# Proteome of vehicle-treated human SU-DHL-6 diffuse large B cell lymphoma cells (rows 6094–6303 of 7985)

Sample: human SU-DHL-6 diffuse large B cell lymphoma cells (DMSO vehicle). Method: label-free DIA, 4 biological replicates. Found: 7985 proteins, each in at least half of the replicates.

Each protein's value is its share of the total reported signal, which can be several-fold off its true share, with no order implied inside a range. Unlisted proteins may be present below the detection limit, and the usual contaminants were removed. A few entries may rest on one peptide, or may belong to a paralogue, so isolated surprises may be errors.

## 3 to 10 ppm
ACP2 – Lysosomal acid phosphatase
ACY3 – N-acyl-aromatic-L-amino acid amidohydrolase (carboxylate-forming)
ADAM9 – Disintegrin and metalloproteinase domain-containing protein 9
ADAT2 – tRNA-specific adenosine deaminase 2
AFG1L – AFG1-like ATPase
AK1 – Adenylate kinase isoenzyme 1
ALG10 – Dol-P-Glc:Glc(2)Man(9)GlcNAc(2)-PP-Dol alpha-1,2-glucosyltransferase
ALMS1 – Centrosome-associated protein ALMS1
AP3M2 – AP-3 complex subunit mu-2
ARL13B – ADP-ribosylation factor-like protein 13B
ARNT – Aryl hydrocarbon receptor nuclear translocator
ARRDC1 – Arrestin domain-containing protein 1
ATE1 – Arginyl-tRNA--protein transferase 1
ATM – Serine-protein kinase ATM
ATP13A3 – Polyamine-transporting ATPase 13A3
B4GALT3 – Beta-1,4-galactosyltransferase 3
BCKDHB – 2-oxoisovalerate dehydrogenase subunit beta, mitochondrial
BCL9 – B-cell CLL/lymphoma 9 protein
BLTP3A – Bridge-like lipid transfer protein family member 3A
BRD1 – Bromodomain-containing protein 1
BRD9 – Bromodomain-containing protein 9
BRMS1 – Breast cancer metastasis-suppressor 1
C15orf40 – UPF0235 protein C15orf40
C2orf69 – Mitochondrial protein C2orf69
CASP8AP2 – CASP8-associated protein 2
CCDC71L – Coiled-coil domain-containing protein 71L
CCDC97 – Coiled-coil domain-containing protein 97
CEP128 – Centrosomal protein of 128 kDa
CEP57 – Centrosomal protein of 57 kDa
CEP95 – Centrosomal protein of 95 kDa
CHKB – Choline/ethanolamine kinase
CLEC16A – Protein CLEC16A
CNOT6L – CCR4-NOT transcription complex subunit 6-like
COMMD8 – COMM domain-containing protein 8
COX18 – Cytochrome c oxidase assembly protein COX18, mitochondrial
CSF2RB – Cytokine receptor common subunit beta
CTDSP1 – Carboxy-terminal domain RNA polymerase II polypeptide A small phosphatase 1
DCAF6 – DDB1- and CUL4-associated factor 6
DCP2 – m7GpppN-mRNA hydrolase
DDX11 – ATP-dependent DNA helicase DDX11
DENND10 – DENN domain-containing protein 10
DENND4B – DENN domain-containing protein 4B
DESI1 – Desumoylating isopeptidase 1
DFFB – DNA fragmentation factor subunit beta
DGKE – Diacylglycerol kinase epsilon
DGKH – Diacylglycerol kinase eta
DHRS1 – Dehydrogenase/reductase SDR family member 1
DHRS7 – Dehydrogenase/reductase SDR family member 7
DMAC2 – Distal membrane-arm assembly complex protein 2
DNAJC6 – Auxilin
DPH7 – Diphthine methyltransferase
DROSHA – Ribonuclease 3
EDEM1 – ER degradation-enhancing alpha-mannosidase-like protein 1
EDEM3 – ER degradation-enhancing alpha-mannosidase-like protein 3
EDRF1 – Erythroid differentiation-related factor 1
ENGASE – Cytosolic endo-beta-N-acetylglucosaminidase
ENOSF1 – Mitochondrial enolase superfamily member 1
ERN1 – Serine/threonine-protein kinase/endoribonuclease IRE1
ETS1 – Protein C-ets-1
F13A1 – Coagulation factor XIII A chain
FAM117B – Protein FAM117B
FAM171A2 – Protein FAM171A2
FCGR2B – Low affinity immunoglobulin gamma Fc region receptor II-b
FEM1B – Protein fem-1 homolog B
FGFR1 – Fibroblast growth factor receptor 1
FKBPL – FK506-binding protein-like
FLVCR1 – Choline/ethanolamine transporter FLVCR1
FRMD8 – FERM domain-containing protein 8
GABPB2 – GA-binding protein subunit beta-2
GALNT14 – Polypeptide N-acetylgalactosaminyltransferase 14
GGT7 – Glutathione hydrolase 7
GINM1 – Glycoprotein integral membrane protein 1
GNPTG – N-acetylglucosamine-1-phosphotransferase subunit gamma
GPAT3 – Glycerol-3-phosphate acyltransferase 3
GPBP1 – Vasculin
GRIP1 – Glutamate receptor-interacting protein 1
GTPBP8 – GTP-binding protein 8
HACL1 – 2-hydroxyacyl-CoA lyase 1
HCFC2 – Host cell factor 2
HELB – DNA helicase B
HMBOX1 – Homeobox-containing protein 1
ICOSLG – ICOS ligand
IFRD2 – Interferon-related developmental regulator 2
IKBKE – Inhibitor of nuclear factor kappa-B kinase subunit epsilon
IRS1 – Insulin receptor substrate 1
ITPRID2 – Protein ITPRID2
ITPRIPL1 – Inositol 1,4,5-trisphosphate receptor-interacting protein-like 1
KCTD15 – BTB/POZ domain-containing protein KCTD15
KHNYN – Protein KHNYN
KIF1C – Kinesin-like protein KIF1C
KLHL6 – Kelch-like protein 6
KMT2E – Inactive histone-lysine N-methyltransferase 2E
LIPT2 – Octanoyl-[acyl-carrier-protein]:protein N-octanoyltransferase LIPT2, mitochondrial
LPGAT1 – Acyl-CoA:lysophosphatidylglycerol acyltransferase 1
LRCH1 – Leucine-rich repeat and calponin homology domain-containing protein 1
LRP6 – Low-density lipoprotein receptor-related protein 6
LZTFL1 – Leucine zipper transcription factor-like protein 1
LZTS2 – Leucine zipper putative tumor suppressor 2
MED11 – Mediator of RNA polymerase II transcription subunit 11
MED19 – Mediator of RNA polymerase II transcription subunit 19
MED25 – Mediator of RNA polymerase II transcription subunit 25
METTL17 – Ribosome assembly protein METTL17, mitochondrial
MKLN1 – Muskelin
MON1A – Vacuolar fusion protein MON1 homolog A
MPPED2 – Metallophosphoesterase MPPED2
MPV17 – Mitochondrial inner membrane protein Mpv17
MTFR1L – Mitochondrial fission regulator 1-like
MUL1 – Mitochondrial ubiquitin ligase activator of NFKB 1
MYO19 – Unconventional myosin-XIX
MYORG – Myogenesis-regulating glycosidase
NCOA3 – Nuclear receptor coactivator 3
NDUFB8 – NADH dehydrogenase [ubiquinone] 1 beta subcomplex subunit 8, mitochondrial
NECAP1 – Adaptin ear-binding coat-associated protein 1
NEO1 – Neogenin
NFATC1 – Nuclear factor of activated T-cells, cytoplasmic 1
NOL3 – Nucleolar protein 3
NPAT – Protein NPAT
OCIAD2 – OCIA domain-containing protein 2
ORC1 – Origin recognition complex subunit 1
OSBPL7 – Oxysterol-binding protein-related protein 7
PDK1 – [Pyruvate dehydrogenase (acetyl-transferring)] kinase isozyme 1, mitochondrial
PEA15 – Astrocytic phosphoprotein PEA-15
PFDN1 – Prefoldin subunit 1
PHLDB2 – Pleckstrin homology-like domain family B member 2
PIGU – GPI-anchor transamidase component PIGU
PIK3R3 – Phosphatidylinositol 3-kinase regulatory subunit gamma
PLEKHO2 – Pleckstrin homology domain-containing family O member 2
PMS1 – PMS1 protein homolog 1
POU2F2 – POU domain, class 2, transcription factor 2
PRR11 – Proline-rich protein 11
PTPRC – Receptor-type tyrosine-protein phosphatase C
PTPRCAP – Protein tyrosine phosphatase receptor type C-associated protein
PUDP – Pseudouridine-5'-phosphatase
PUS3 – tRNA pseudouridine(38/39) synthase
PWWP2B – PWWP domain-containing protein 2B
PYGO2 – Pygopus homolog 2
R3HDM1 – R3H domain-containing protein 1
RAB28 – Ras-related protein Rab-28
RAB6C – Ras-related protein Rab-6C
RAD54L – DNA repair and recombination protein RAD54-like
RALGPS2 – Ras-specific guanine nucleotide-releasing factor RalGPS2
RANGRF – Ran guanine nucleotide release factor
RERE – Arginine-glutamic acid dipeptide repeats protein
RHOH – Rho-related GTP-binding protein RhoH
RIC1 – Guanine nucleotide exchange factor subunit RIC1
RNF14 – E3 ubiquitin-protein ligase RNF14
SEC61G – Protein transport protein Sec61 subunit gamma
SERPINF1 – Pigment epithelium-derived factor
SESN1 – Sestrin-1
SESN2 – Sestrin-2
SESTD1 – SEC14 domain and spectrin repeat-containing protein 1
SFT2D3 – Vesicle transport protein SFT2C
SHARPIN – Sharpin
SLC30A1 – Proton-coupled zinc antiporter SLC30A1
SLC35E1 – Solute carrier family 35 member E1
SLC5A3 – Sodium/myo-inositol cotransporter
SMDT1 – Essential MCU regulator, mitochondrial
SMIM26 – Small integral membrane protein 26
SMYD2 – N-lysine methyltransferase SMYD2
SNAPC4 – snRNA-activating protein complex subunit 4
SNAPIN – SNARE-associated protein Snapin
SPNS1 – Protein spinster homolog 1
SPPL2A – Signal peptide peptidase-like 2A
SPPL2B – Signal peptide peptidase-like 2B
ST8SIA4 – CMP-N-acetylneuraminate-poly-alpha-2,8-sialyltransferase
STIL – SCL-interrupting locus protein
STMN3 – Stathmin-3
SYTL1 – Synaptotagmin-like protein 1
TAF3 – Transcription initiation factor TFIID subunit 3
TAMM41 – Phosphatidate cytidylyltransferase, mitochondrial
TAOK1 – Serine/threonine-protein kinase TAO1
TBC1D25 – TBC1 domain family member 25
TBC1D2B – TBC1 domain family member 2B
TBCEL – Tubulin-specific chaperone cofactor E-like protein
TBCK – TBC domain-containing protein kinase-like protein
TBKBP1 – TANK-binding kinase 1-binding protein 1
TBL1X – F-box-like/WD repeat-containing protein TBL1X
TCEANC2 – Transcription elongation factor A N-terminal and central domain-containing protein 2
TDRKH – Tudor and KH domain-containing protein
THBS1 – Thrombospondin-1
TJP2 – Tight junction protein 2
TMEM127 – Transmembrane protein 127
TMEM135 – Transmembrane protein 135
TMEM186 – Transmembrane protein 186
TMEM223 – Transmembrane protein 223
TMEM63A – Mechanosensitive cation channel TMEM63A
TNFRSF21 – Tumor necrosis factor receptor superfamily member 21
TP53 – Cellular tumor antigen p53
TP53INP1 – Tumor protein p53-inducible nuclear protein 1
TRAF7 – E3 ubiquitin-protein ligase TRAF7
TTC13 – Tetratricopeptide repeat protein 13
TTF1 – Transcription termination factor 1
TXN2 – Thioredoxin, mitochondrial
TXNDC11 – Thioredoxin domain-containing protein 11
UBAP1 – Ubiquitin-associated protein 1
ULK2 – Serine/threonine-protein kinase ULK2
USP37 – Ubiquitin carboxyl-terminal hydrolase 37
VARS2 – Valine--tRNA ligase, mitochondrial
VEZF1 – Vascular endothelial zinc finger 1
YES1 – Tyrosine-protein kinase Yes
ZBTB33 – Transcriptional regulator Kaiso
ZFHX3 – Zinc finger homeobox protein 3
ZFTA – Zinc finger translocation-associated protein
ZFYVE26 – Zinc finger FYVE domain-containing protein 26
ZMYND11 – Zinc finger MYND domain-containing protein 11
ZNF564 – Zinc finger protein 564
ZNF584 – Zinc finger protein 584
ZNF618 – Zinc finger protein 618
ZNF724 – Zinc finger protein 724
ZSWIM8 – Zinc finger SWIM domain-containing protein 8